## SPAC1F3.05, Probable ADP-ribosylation factor-binding protein C1F3.05, Schizosaccharomyces pombe

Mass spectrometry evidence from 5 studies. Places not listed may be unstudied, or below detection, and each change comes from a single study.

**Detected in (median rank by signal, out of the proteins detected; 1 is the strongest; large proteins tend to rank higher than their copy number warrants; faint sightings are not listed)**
• cultured cells: rank 860 of 2400 (3 studies, 680 to 940)

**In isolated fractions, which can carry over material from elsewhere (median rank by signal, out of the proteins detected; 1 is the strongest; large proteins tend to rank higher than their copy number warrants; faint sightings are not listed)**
• cultured cells, culture medium: rank 650 of 2800 (1 study)

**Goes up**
• Schizosaccharomyces pombe whole-cell lysates | phosphate-free medium for 8 h vs before starvation | 1.3×
• Schizosaccharomyces pombe whole-cell lysates | phosphate-free medium for 12 h vs before starvation | 1.3×
• Schizosaccharomyces pombe whole-cell lysates | phosphate-free medium for 24 h vs before starvation | 1.4×